Title: PA14_39390 Ribosomal protein S6 modification enzyme in Pseudomonas aeruginosa

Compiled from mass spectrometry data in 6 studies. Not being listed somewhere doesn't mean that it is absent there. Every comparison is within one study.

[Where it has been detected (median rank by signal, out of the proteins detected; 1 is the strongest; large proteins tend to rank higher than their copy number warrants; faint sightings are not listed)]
• cultured cells	rank 1200 of 2700 (5 studies, 1100 to 1700)

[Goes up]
• 6 h vs 1 h of growth, in Pseudomonas aeruginosa PA14 liquid cultures: 1.5× (n=4)
• 10 h vs 1 h of growth, in Pseudomonas aeruginosa PA14 liquid cultures: 2.1× (n=4)

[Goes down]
• nutrient-replete growth vs 48 h nitrogen starvation, in Pseudomonas aeruginosa UCBPP-PA14 cells in MOPS minimal medium: 3.9× (n=4)
• 3 h vs 1 h of growth, in Pseudomonas aeruginosa PA14 liquid cultures: 1.6× (n=4)